Proteome of human SW480 colorectal cancer cells transfected with a negative-control microRNA mimic (rows 1–303 of 2734)

SW480 is a human colon adenocarcinoma line, microsatellite-stable with mutant p53. These cells were transfected with a cel-miR-39-3p mimic. This nematode microRNA has no known human targets, so it controls for the transfection itself in a study of miR-195-5p and miR-497-5p replacement. Whole-cell lysates were harvested after 48 hours and analysed by label-free gel-based LC-MS/MS.

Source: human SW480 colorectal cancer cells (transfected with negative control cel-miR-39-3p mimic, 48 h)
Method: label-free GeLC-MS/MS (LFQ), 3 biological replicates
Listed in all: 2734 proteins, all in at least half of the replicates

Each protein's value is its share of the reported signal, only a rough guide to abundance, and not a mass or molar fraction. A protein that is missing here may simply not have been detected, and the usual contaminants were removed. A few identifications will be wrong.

1. ACTB/ACTG2 (Actin, cytoplasmic 1) [4.9%]
2. KRT18/KRT35 (Keratin, type I cytoskeletal 18) [2.6%]
3. HSP90AA1/HSP90AA2P/HSP90AA5P/… (Heat shock protein HSP 90-alpha) [2.6%]
4. KRT8/GFAP (Keratin, type II cytoskeletal 8) [2.3%]
5. EEF1A1/EEF1A1P5 (Elongation factor 1-alpha 1) [1.8%]
6. HSPA8 (Heat shock cognate 71 kDa protein) [1.8%]
7. GAPDH/GAPDHS (Glyceraldehyde-3-phosphate dehydrogenase) [1.8%]
8. ENO1 (Alpha-enolase) [1.5%]
9. ACTN4 (Alpha-actinin-4) [1.4%]
10. PKM (Pyruvate kinase PKM) [1.3%]
11. HSPD1 (60 kDa heat shock protein, mitochondrial) [1%]
12. H2AC20/H2AC18/H2AC14/… (Histone H2A type 2-C) [1%]
13. ANXA2/ANXA2P2 (Annexin A2) [0.98%]
14. H4C1 (Histone H4) [0.95%]
15. LDHA/LDHC (L-lactate dehydrogenase A chain) [0.92%]
16. TUBA1B/TUBAL3/TUBA4B (Tubulin alpha-1B chain) [0.85%]
17. TUBB4B (Tubulin beta-4B chain) [0.83%]
18. HSP90AB1/HSP90AB3P (Heat shock protein HSP 90-beta) [0.82%]
19. PPIA/PPIAL4C/PPIAL4A/… (Peptidyl-prolyl cis-trans isomerase A) [0.77%]
20. PLEC (Plectin) [0.76%]
21. H2BC14 (Histone H2B type 1-M) [0.73%]
22. ALDOA/ALDOB (Fructose-bisphosphate aldolase A) [0.7%]
23. FLNA (Filamin-A) [0.69%]
24. TPI1 (Triosephosphate isomerase) [0.68%]
25. EEF2 (Elongation factor 2) [0.66%]
26. HMGB1/HMGB1P1 (High mobility group protein B1) [0.59%]
27. NPM1 (Nucleophosmin) [0.53%]
28. MYH9/ACIN1/MYH8/… (Myosin-9) [0.52%]
29. EIF4A1 (Eukaryotic initiation factor 4A-I) [0.51%]
30. NCL (Nucleolin) [0.48%]
31. HSPA5 (Endoplasmic reticulum chaperone BiP) [0.47%]
32. PGK1 (Phosphoglycerate kinase 1) [0.46%]
33. LDHB (L-lactate dehydrogenase B chain) [0.44%]
34. HNRNPA2B1 (Heterogeneous nuclear ribonucleoproteins A2/B1) [0.43%]
35. H3C15 (Histone H3.2) [0.42%]
36. FASN (Fatty acid synthase) [0.42%]
37. HNRNPA1/HNRNPA1L2 (Heterogeneous nuclear ribonucleoprotein A1) [0.42%]
38. PRDX1 (Peroxiredoxin-1) [0.4%]
39. LMNA (Prelamin-A/C) [0.39%]
40. YWHAE (14-3-3 protein epsilon) [0.37%]
41. VIM (Vimentin) [0.36%]
42. CLTC (Clathrin heavy chain 1) [0.36%]
43. ACTN1/ACTN3 (Alpha-actinin-1) [0.34%]
44. AHNAK (Neuroblast differentiation-associated protein AHNAK) [0.33%]
45. H1-4/H1-1/H1-6 (Histone H1.4) [0.33%]
46. HNRNPK (Heterogeneous nuclear ribonucleoprotein K) [0.3%]
47. PDIA3 (Protein disulfide-isomerase A3) [0.29%]
48. RPS27A/UBA52/UBB/… (Ubiquitin-ribosomal protein eS31 fusion protein) [0.29%]
49. EEF1G (Elongation factor 1-gamma) [0.29%]
50. CFL1 (Cofilin-1) [0.29%]
51. CSE1L (Exportin-2) [0.29%]
52. SLC25A5/SLC25A31 (ADP/ATP translocase 2) [0.28%]
53. RPL4 (Large ribosomal subunit protein uL4) [0.28%]
54. HNRNPU (Heterogeneous nuclear ribonucleoprotein U) [0.27%]
55. RPS3A (Small ribosomal subunit protein eS1) [0.27%]
56. ANXA6 (Annexin A6) [0.26%]
57. NME2/NME2P1 (Nucleoside diphosphate kinase B) [0.26%]
58. MDH2 (Malate dehydrogenase, mitochondrial) [0.25%]
59. MSN (Moesin) [0.25%]
60. HSP90B1/HSP90B2P (Endoplasmin) [0.24%]
61. GPI (Glucose-6-phosphate isomerase) [0.24%]
62. AHCY (Adenosylhomocysteinase) [0.24%]
63. FLNB (Filamin-B) [0.23%]
64. CCT8 (T-complex protein 1 subunit theta) [0.23%]
65. RPL6 (Large ribosomal subunit protein eL6) [0.23%]
66. VCP (Transitional endoplasmic reticulum ATPase) [0.23%]
67. P4HB (Protein disulfide-isomerase) [0.23%]
68. RPSA (Small ribosomal subunit protein uS2) [0.23%]
69. STIP1 (Stress-induced-phosphoprotein 1) [0.23%]
70. TUBB/TUBB8B (Tubulin beta chain) [0.22%]
71. HSPH1 (Heat shock protein 105 kDa) [0.22%]
72. RPS3 (Small ribosomal subunit protein uS3) [0.21%]
73. H1-5 (Histone H1.5) [0.21%]
74. UBA1 (Ubiquitin-like modifier-activating enzyme 1) [0.21%]
75. CCT2 (T-complex protein 1 subunit beta) [0.21%]
76. DYNC1H1 (Cytoplasmic dynein 1 heavy chain 1) [0.21%]
77. PA2G4 (Proliferation-associated protein 2G4) [0.21%]
78. RPS4X/RPS4Y2 (Small ribosomal subunit protein eS4, X isoform) [0.21%]
79. PABPC1/PABPC3/PABPC1L/… (Polyadenylate-binding protein 1) [0.2%]
80. YWHAZ (14-3-3 protein zeta/delta) [0.2%]
81. RAN (GTP-binding nuclear protein Ran) [0.2%]
82. EIF5A/EIF5AL1 (Eukaryotic translation initiation factor 5A-1) [0.2%]
83. RPL7A (Large ribosomal subunit protein eL8) [0.2%]
84. SLC3A2 (Amino acid transporter heavy chain SLC3A2) [0.19%]
85. HSPA9 (Stress-70 protein, mitochondrial) [0.19%]
86. VDAC1 (Non-selective voltage-gated ion channel VDAC1) [0.19%]
87. TCP1 (T-complex protein 1 subunit alpha) [0.19%]
88. CCT3 (T-complex protein 1 subunit gamma) [0.19%]
89. FKBP4 (Peptidyl-prolyl cis-trans isomerase FKBP4) [0.19%]
90. HNRNPH1 (Heterogeneous nuclear ribonucleoprotein H) [0.19%]
91. TFRC (Transferrin receptor protein 1) [0.19%]
92. HSPB1 (Heat shock protein beta-1) [0.18%]
93. CCT5 (T-complex protein 1 subunit epsilon) [0.18%]
94. DDX5 (Probable ATP-dependent RNA helicase DDX5) [0.18%]
95. XRCC6 (X-ray repair cross-complementing protein 6) [0.18%]
96. ATP5F1A (ATP synthase F(1) complex subunit alpha, mitochondrial) [0.17%]
97. PFN1 (Profilin-1) [0.17%]
98. RPL7 (Large ribosomal subunit protein uL30) [0.17%]
99. HSPA4 (Heat shock 70 kDa protein 4) [0.17%]
100. SYNCRIP (Heterogeneous nuclear ribonucleoprotein Q) [0.17%]
101. PRKDC (DNA-dependent protein kinase catalytic subunit) [0.17%]
102. YBX1 (Y-box-binding protein 1) [0.17%]
103. TKT (Transketolase) [0.17%]
104. CCT7 (T-complex protein 1 subunit eta) [0.16%]
105. SPTAN1 (Spectrin alpha chain, non-erythrocytic 1) [0.16%]
106. XRCC5 (X-ray repair cross-complementing protein 5) [0.16%]
107. CALR (Calreticulin) [0.16%]
108. GANAB (Neutral alpha-glucosidase AB) [0.16%]
109. CCT6A (T-complex protein 1 subunit zeta) [0.16%]
110. PGAM1/PGAM4/PGAM2 (Phosphoglycerate mutase 1) [0.16%]
111. RPL10A (Large ribosomal subunit protein uL1) [0.16%]
112. GSTP1 (Glutathione S-transferase P) [0.16%]
113. SFPQ (Splicing factor, proline- and glutamine-rich) [0.16%]
114. PCBP1/PCBP4 (Poly(rC)-binding protein 1) [0.15%]
115. CCT4 (T-complex protein 1 subunit delta) [0.15%]
116. TPM4 (Tropomyosin alpha-4 chain) [0.15%]
117. LRPPRC (Leucine-rich PPR motif-containing protein, mitochondrial) [0.15%]
118. SPTBN1 (Spectrin beta chain, non-erythrocytic 1) [0.15%]
119. RPL13 (Large ribosomal subunit protein eL13) [0.15%]
120. NONO (Non-POU domain-containing octamer-binding protein) [0.15%]
121. RPL3/RPL3L (Large ribosomal subunit protein uL3) [0.15%]
122. HSPA1B/HSPA1A (Heat shock 70 kDa protein 1B) [0.15%]
123. ATP5F1B (ATP synthase F(1) complex subunit beta, mitochondrial) [0.15%]
124. HNRNPM (Heterogeneous nuclear ribonucleoprotein M) [0.14%]
125. ATIC (Bifunctional purine biosynthesis protein ATIC) [0.14%]
126. RPL5 (Large ribosomal subunit protein uL18) [0.14%]
127. HNRNPA3 (Heterogeneous nuclear ribonucleoprotein A3) [0.14%]
128. LGALS3 (Galectin-3) [0.14%]
129. RPS8 (Small ribosomal subunit protein eS8) [0.14%]
130. RPS2 (Small ribosomal subunit protein uS5) [0.14%]
131. ILF3 (Interleukin enhancer-binding factor 3) [0.14%]
132. DHX9 (ATP-dependent RNA helicase A) [0.14%]
133. IMPDH2 (Inosine-5'-monophosphate dehydrogenase 2) [0.14%]
134. MTHFD1 (C-1-tetrahydrofolate synthase, cytoplasmic) [0.14%]
135. RACK1 (Small ribosomal subunit protein RACK1) [0.14%]
136. CANX (Calnexin) [0.13%]
137. SHMT2 (Serine hydroxymethyltransferase, mitochondrial) [0.13%]
138. HSPE1 (10 kDa heat shock protein, mitochondrial) [0.13%]
139. SLC2A1 (Solute carrier family 2, facilitated glucose transporter member 1) [0.13%]
140. RPS13 (Small ribosomal subunit protein uS15) [0.13%]
141. PHB2 (Prohibitin-2) [0.13%]
142. HNRNPC (Heterogeneous nuclear ribonucleoproteins C1/C2) [0.13%]
143. EEF1D (Elongation factor 1-delta) [0.13%]
144. EIF2S1 (Eukaryotic translation initiation factor 2 subunit 1) [0.13%]
145. SFN (14-3-3 protein sigma) [0.13%]
146. RPS19 (Small ribosomal subunit protein eS19) [0.12%]
147. TUFM (Elongation factor Tu, mitochondrial) [0.12%]
148. RCN1 (Reticulocalbin-1) [0.12%]
149. PDIA4 (Protein disulfide-isomerase A4) [0.12%]
150. GDI2 (Rab GDP dissociation inhibitor beta) [0.12%]
151. TLN1 (Talin-1) [0.12%]
152. ATP1A1/ATP1A3/ATP1A2/… (Sodium/potassium-transporting ATPase subunit alpha-1) [0.12%]
153. DDX3X/DDX4 (ATP-dependent RNA helicase DDX3X) [0.12%]
154. EIF4G1 (Eukaryotic translation initiation factor 4 gamma 1) [0.12%]
155. CLIC1 (Chloride intracellular channel protein 1) [0.12%]
156. SND1 (Staphylococcal nuclease domain-containing protein 1) [0.12%]
157. YWHAQ (14-3-3 protein theta) [0.12%]
158. MATR3 (Matrin-3) [0.12%]
159. LMNB1 (Lamin-B1) [0.12%]
160. TALDO1 (Transaldolase) [0.11%]
161. KPNB1 (Importin subunit beta-1) [0.11%]
162. ACLY (ATP-citrate synthase) [0.11%]
163. RPS18 (Small ribosomal subunit protein uS13) [0.11%]
164. PCNA (Proliferating cell nuclear antigen) [0.11%]
165. PARP1 (Poly [ADP-ribose] polymerase 1) [0.11%]
166. EIF2S3/EIF2S3B (Eukaryotic translation initiation factor 2 subunit 3) [0.11%]
167. PSMD2 (26S proteasome non-ATPase regulatory subunit 2) [0.11%]
168. GOT2 (Aspartate aminotransferase, mitochondrial) [0.11%]
169. ANXA3 (Annexin A3) [0.11%]
170. DARS1 (Aspartate--tRNA ligase, cytoplasmic) [0.11%]
171. RPS11 (Small ribosomal subunit protein uS17) [0.11%]
172. EZR (Ezrin) [0.1%]
173. EIF3A (Eukaryotic translation initiation factor 3 subunit A) [0.1%]
174. RPL8 (Large ribosomal subunit protein uL2) [0.1%]
175. PHB1 (Prohibitin 1) [0.1%]
176. DDX39B (Spliceosome RNA helicase DDX39B) [0.099%]
177. TPM3 (Tropomyosin alpha-3 chain) [0.099%]
178. HNRNPL (Heterogeneous nuclear ribonucleoprotein L) [0.098%]
179. PRDX6 (Peroxiredoxin-6) [0.098%]
180. RPLP2 (Large ribosomal subunit protein P2) [0.098%]
181. LASP1 (LIM and SH3 domain protein 1) [0.096%]
182. OLA1 (Obg-like ATPase 1) [0.095%]
183. HNRNPAB (Heterogeneous nuclear ribonucleoprotein A/B) [0.095%]
184. GART (Trifunctional purine biosynthetic protein adenosine-3) [0.095%]
185. RPL12 (Large ribosomal subunit protein uL11) [0.095%]
186. RPS6 (Small ribosomal subunit protein eS6) [0.094%]
187. DDX21 (Nucleolar RNA helicase 2) [0.093%]
188. FTH1 (Ferritin heavy chain) [0.092%]
189. PDIA6 (Protein disulfide-isomerase A6) [0.092%]
190. DDB1 (DNA damage-binding protein 1) [0.091%]
191. YWHAB (14-3-3 protein beta/alpha) [0.091%]
192. RPS9 (Small ribosomal subunit protein uS4) [0.091%]
193. RPS20 (Small ribosomal subunit protein uS10) [0.091%]
194. PPIB (Peptidyl-prolyl cis-trans isomerase B) [0.09%]
195. SERBP1 (SERPINE1 mRNA-binding protein 1) [0.089%]
196. G3BP1 (Ras GTPase-activating protein-binding protein 1) [0.089%]
197. CS (Citrate synthase, mitochondrial) [0.089%]
198. LGALS1 (Galectin-1) [0.088%]
199. RPS14 (Small ribosomal subunit protein uS11) [0.088%]
200. PAICS (Bifunctional phosphoribosylaminoimidazole carboxylase/phosphoribosylaminoimidazole succinocarboxamide synthetase) [0.088%]
201. RPL17 (Large ribosomal subunit protein uL22) [0.088%]
202. RBMX/RBMXL2/RBMXL3 (RNA-binding motif protein, X chromosome) [0.088%]
203. HLA-A (HLA class I histocompatibility antigen, A alpha chain) [0.087%]
204. RPL23A (Large ribosomal subunit protein uL23) [0.086%]
205. RPS12 (Small ribosomal subunit protein eS12) [0.086%]
206. MDH1 (Malate dehydrogenase, cytoplasmic) [0.084%]
207. TRIM28 (Transcription intermediary factor 1-beta) [0.084%]
208. EPRS1 (Bifunctional glutamate/proline--tRNA ligase) [0.083%]
209. PTBP1 (Polypyrimidine tract-binding protein 1) [0.081%]
210. CAD/CPS1 (Multifunctional protein CAD) [0.081%]
211. PSMD11 (26S proteasome non-ATPase regulatory subunit 11) [0.08%]
212. SET/SETSIP (Protein SET) [0.08%]
213. KHSRP (Far upstream element-binding protein 2) [0.08%]
214. FSCN1 (Fascin) [0.079%]
215. SSB (Lupus La protein) [0.078%]
216. EEF1B2 (Elongation factor 1-beta) [0.078%]
217. NAMPT (Nicotinamide phosphoribosyltransferase) [0.078%]
218. SUPT16H (FACT complex subunit SPT16) [0.078%]
219. PSMA1 (Proteasome subunit alpha type-1) [0.077%]
220. PRDX2 (Peroxiredoxin-2) [0.076%]
221. RPL27 (Large ribosomal subunit protein eL27) [0.076%]
222. IMMT (MICOS complex subunit MIC60) [0.075%]
223. EIF3B (Eukaryotic translation initiation factor 3 subunit B) [0.074%]
224. GARS1 (Glycine--tRNA ligase) [0.073%]
225. MACROH2A1 (Core histone macro-H2A.1) [0.073%]
226. EIF3C/EIF3CL (Eukaryotic translation initiation factor 3 subunit C) [0.073%]
227. TPT1/TPT1P8 (Translationally-controlled tumor protein) [0.073%]
228. PARK7 (Parkinson disease protein 7) [0.072%]
229. WDR1 (WD repeat-containing protein 1) [0.072%]
230. SLC1A5 (Neutral amino acid transporter B(0)) [0.072%]
231. RPS16 (Small ribosomal subunit protein uS9) [0.07%]
232. PSMA7/PSMA8 (Proteasome subunit alpha type-7) [0.07%]
233. SOD1 (Superoxide dismutase [Cu-Zn]) [0.07%]
234. HYOU1/TEX15 (Hypoxia up-regulated protein 1) [0.07%]
235. PCBP2/PCBP3 (Poly(rC)-binding protein 2) [0.07%]
236. RPN1 (Dolichyl-diphosphooligosaccharide--protein glycosyltransferase subunit 1) [0.07%]
237. VDAC2 (Non-selective voltage-gated ion channel VDAC2) [0.069%]
238. RPS7 (Small ribosomal subunit protein eS7) [0.069%]
239. MAPRE1 (Microtubule-associated protein RP/EB family member 1) [0.069%]
240. ARHGDIA (Rho GDP-dissociation inhibitor 1) [0.069%]
241. RPLP0/RPLP0P6 (Large ribosomal subunit protein uL10) [0.068%]
242. PSMC2 (26S proteasome regulatory subunit 7) [0.068%]
243. HNRNPF (Heterogeneous nuclear ribonucleoprotein F) [0.067%]
244. MCM7 (DNA replication licensing factor MCM7) [0.067%]
245. PDCD6IP (Programmed cell death 6-interacting protein) [0.067%]
246. RPS25 (Small ribosomal subunit protein eS25) [0.067%]
247. HNRNPD (Heterogeneous nuclear ribonucleoprotein D0) [0.067%]
248. LRRC59 (Leucine-rich repeat-containing protein 59) [0.067%]
249. G6PD (Glucose-6-phosphate 1-dehydrogenase) [0.067%]
250. TOMM34 (Mitochondrial import receptor subunit TOM34) [0.066%]
251. TOP1/TOP1MT (DNA topoisomerase 1) [0.066%]
252. RARS1 (Arginine--tRNA ligase, cytoplasmic) [0.065%]
253. RUVBL2 (RuvB-like 2) [0.065%]
254. PPA1 (Inorganic pyrophosphatase) [0.065%]
255. DHX15 (ATP-dependent RNA helicase DHX15) [0.065%]
256. SNRNP200 (U5 small nuclear ribonucleoprotein 200 kDa helicase) [0.064%]
257. RBP1 (Retinol-binding protein 1) [0.064%]
258. MCM6 (DNA replication licensing factor MCM6) [0.064%]
259. SF3B1 (Splicing factor 3B subunit 1) [0.063%]
260. HSP90AB2P (Putative heat shock protein HSP 90-beta 2) [0.063%]
261. DPYSL2 (Dihydropyrimidinase-related protein 2) [0.063%]
262. HMGB2 (High mobility group protein B2) [0.063%]
263. MKI67 (Proliferation marker protein Ki-67) [0.062%]
264. NUDC (Nuclear migration protein nudC) [0.061%]
265. MCM4 (DNA replication licensing factor MCM4) [0.061%]
266. RPS5 (Small ribosomal subunit protein uS7) [0.061%]
267. HINT1 (Adenosine 5'-monophosphoramidase HINT1) [0.061%]
268. BSG (Basigin) [0.061%]
269. S100A4 (Protein S100-A4) [0.06%]
270. TUBB2B (Tubulin beta-2B chain) [0.06%]
271. PPP2R1A (Serine/threonine-protein phosphatase 2A 65 kDa regulatory subunit A alpha isoform) [0.06%]
272. EIF4B (Eukaryotic translation initiation factor 4B) [0.059%]
273. FUS (RNA-binding protein FUS) [0.059%]
274. SSRP1 (FACT complex subunit SSRP1) [0.059%]
275. IPO7 (Importin-7) [0.059%]
276. DDX17 (Probable ATP-dependent RNA helicase DDX17) [0.059%]
277. SQSTM1 (Sequestosome-1) [0.059%]
278. PSMC4 (26S proteasome regulatory subunit 6B) [0.059%]
279. SF3B2 (Splicing factor 3B subunit 2) [0.058%]
280. RPL18 (Large ribosomal subunit protein eL18) [0.058%]
281. SERPINH1 (Serpin H1) [0.058%]
282. IQGAP1 (Ras GTPase-activating-like protein IQGAP1) [0.058%]
283. CTSD (Cathepsin D) [0.058%]
284. LTA4H (Leukotriene A-4 hydrolase) [0.058%]
285. DBN1 (Drebrin) [0.058%]
286. PYGL (Glycogen phosphorylase, liver form) [0.058%]
287. RBBP7 (Histone-binding protein RBBP7) [0.058%]
288. FBL (rRNA 2'-O-methyltransferase fibrillarin) [0.057%]
289. RPL10/RPL10L (Large ribosomal subunit protein uL16) [0.057%]
290. PPP1CA (Serine/threonine-protein phosphatase PP1-alpha catalytic subunit) [0.057%]
291. FABP5/FABP5P3 (Fatty acid-binding protein 5) [0.057%]
292. FUBP1 (Far upstream element-binding protein 1) [0.057%]
293. KPNA2 (Importin subunit alpha-1) [0.056%]
294. HADHA (Trifunctional enzyme subunit alpha, mitochondrial) [0.056%]
295. TRAP1 (Heat shock protein 75 kDa, mitochondrial) [0.056%]
296. NAP1L4 (Nucleosome assembly protein 1-like 4) [0.056%]
297. RPL13A/RPL13AP3 (Large ribosomal subunit protein uL13) [0.056%]
298. RPL29 (Large ribosomal subunit protein eL29) [0.055%]
299. RPL35 (Large ribosomal subunit protein uL29) [0.055%]
300. PSMC1 (26S proteasome regulatory subunit 4) [0.055%]
301. DDX1 (ATP-dependent RNA helicase DDX1) [0.055%]
302. ANXA5 (Annexin A5) [0.055%]
303. PRPF8 (Pre-mRNA-processing-splicing factor 8) [0.055%]

Keratins 18 and 8, the simple-epithelium intermediate filament pair, rank just below actin. This fits the epithelial origin of the line. Vimentin is also present.